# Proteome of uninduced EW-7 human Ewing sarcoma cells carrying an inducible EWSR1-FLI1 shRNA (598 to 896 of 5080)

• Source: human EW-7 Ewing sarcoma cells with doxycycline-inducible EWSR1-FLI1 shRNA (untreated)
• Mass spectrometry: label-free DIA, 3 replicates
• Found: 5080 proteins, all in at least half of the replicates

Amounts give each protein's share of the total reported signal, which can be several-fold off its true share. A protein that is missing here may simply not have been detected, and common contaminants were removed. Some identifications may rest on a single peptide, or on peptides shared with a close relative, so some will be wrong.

Gene,Share (ppm)
SNRNP70,340
PTPN1,330
PSMD12,330
ARHGAP17,330
RPS20,330
G3BP2,330
LMBRD1,330
RPL35,330
KDSR,330
DYNC2H1,330
SAE1,330
SNRPD1,330
ADSS2,330
PSMD11,330
DDX39A,330
MSH2,330
SMC4,330
EIF4G2,320
LASP1,320
EIF3F,320
GALM,320
HIP1R,320
YME1L1,320
COPG1,320
URB1,320
RPL35A,320
SSR1,320
PDCD11,320
CAPN2,310
ACIN1,310
DDX3X,310
RNGTT,310
OTUD4,310
MT-CO2,310
DDX18,310
NDUFS2,310
NLN,310
CKAP5,310
NOP58,310
HECTD1,310
MTREX,310
PRMT5,310
COG6,310
EIF4H,310
PSMA5,310
EPHX1,310
ALDH1A1,310
NSF,310
NDUFS1,310
CPNE3,300
RBM12,300
RPL29,300
HAT1,300
TFRC,300
MTPAP,300
SLC25A4,300
SCYL2,300
RDX,300
RBM39,300
ZMYND8,300
HP1BP3,300
MACF1,300
FAU,300
NDUFA12,300
FARSB,300
RFC1,300
RPS24,290
GBF1,290
TRAPPC12,290
PRMT1,290
ERP29,290
STOML2,290
AIFM1,290
TRIO,290
STRAP,290
DCTN1,290
KTN1,290
GFPT1,290
API5,290
AP2B1,290
WARS1,280
SEC24C,280
ACAT1,280
SEPTIN2,280
RPL38,280
SEPTIN7,280
CTSB,280
PYCR3,280
PSMA4,280
BCAP31,280
PPHLN1,280
LRRK2,280
GTPBP4,280
DCTN2,280
RPRD2,280
TOP2A,280
PDS5A,270
COX4I1,270
SEC22B,270
EIF6,270
ACTR1A,270
COL15A1,270
ETF1,270
TTLL12,270
CNDP2,270
NUDT21,270
UHRF1,270
DHX30,270
ITGB1,270
NAT10,270
ATP5PO,270
NOP2,270
OGDH,270
SPTAN1,260
OTUB1,260
ARPC2,260
AIMP1,260
SNRPA1,260
XPOT,260
PARK7,260
BOP1,260
STAT3,260
DLST,260
DDX23,260
PITRM1,260
TENM4,260
RBM8A,260
CEP135,260
PTMS,260
ATP6V1B2,260
MAT2B,260
NAPRT,260
CAST,250
PGAM4,250
EIF3M,250
ALDH18A1,250
ARCN1,250
ATL3,250
CTNND1,250
RANGAP1,250
CNOT1,250
DEK,250
LARP1,250
SAFB,250
ZC3H15,250
BAG6,250
TSFM,250
EMD,250
GRSF1,240
RALY,240
NUP62,240
PSMB4,240
IPO4,240
EEA1,240
SCAMP3,240
VRK1,240
RIPOR1,240
ARSA,240
RAB35,240
OAT,240
PPP5C,240
TMPO,240
FUBP3,240
PSMB5,240
ACADVL,240
COL14A1,240
PMVK,240
PCM1,240
SURF4,240
MTA2,240
CPSF1,240
RNPS1,240
MACROH2A2,240
FLII,240
POP1,240
UNC45A,240
HNRNPH2,240
PLD3,240
HSD17B4,240
PSMB2,230
EIF3H,230
PSMD4,230
MYO1C,230
CHD3,230
RAB10,230
FKBP3,230
RAB21,230
PRPF6,230
CDC5L,230
MYBBP1A,230
PNP,230
DYNC1I2,230
PKP1,230
XPNPEP1,230
BLVRA,230
VAPA,230
PPA2,230
FDPS,230
EIF5B,230
NMT1,230
DBR1,230
BAZ1B,230
CES4A,230
ARFGEF2,230
PSMA7,230
GET3,230
SRP72,230
CAPN1,230
ACTN1,230
RPAP3,230
TXN,230
GLUD1,220
ARHGAP35,220
NAMPT,220
APMAP,220
ANXA11,220
DDX47,220
HNRNPAB,220
OGA,220
PAFAH1B3,220
PLS3,220
PSMA3,220
ATXN2L,220
TRIP12,220
SAMD9,220
AP1B1,220
REM1,220
APRT,220
DECR1,220
LNPK,220
TBCD,220
NPLOC4,220
ECH1,220
ECPAS,220
TXNL1,220
CDC37,220
RRP12,210
BCLAF1,210
EIF3J,210
SARNP,210
SNRNP40,210
SF3A3,210
SARS1,210
TPD52L2,210
TXLNA,210
IPO9,210
SYNE1,210
PDHA1,210
PKP4,210
NUDCD1,210
ERAL1,210
TUBAL3,210
DDX42,210
SMC2,210
HDAC1,210
MAGI3,210
DLD,210
DSTN,210
PRDX4,200
SKP1,200
WDR3,200
KRT8,200
NSFL1C,200
NOLC1,200
PPM1G,200
GLOD4,200
SMARCD1,200
TPD52,200
CBX3,200
SUB1,200
XPO7,200
VBP1,200
LRRC47,200
SMARCC2,200
LMAN2,200
HOXC10,200
HERC4,200
SRP54,200
FNBP1,200
SART3,200
CARS2,200
VASP,200
SMARCA5,200
KDM1A,200
U2SURP,200
CPSF6,200
RAB5C,200
PPP1R8,200
NCAPD2,200
AIMP2,190
SSR4,190
ALDOC,190
CCDC93,190
DNAJA1,190
TRAM1,190
MCCC2,190
PCDHGC4,190
TOMM40,190
FARSA,190